== Acetoacetyl-CoA synthetase (Aacs), Mesocricetus auratus ==

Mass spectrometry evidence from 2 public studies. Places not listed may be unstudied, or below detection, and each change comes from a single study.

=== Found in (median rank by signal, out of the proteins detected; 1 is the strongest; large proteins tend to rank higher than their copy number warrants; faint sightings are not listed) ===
  BHK-21 cells: #770 of 7000 (1 study)
  inferior colliculus: #2800 of 5000 (1 study)

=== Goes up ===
  hamster BHK-21 fibroblast cells; 4 °C cold exposure vs 37 °C: 1.5-fold (n=4)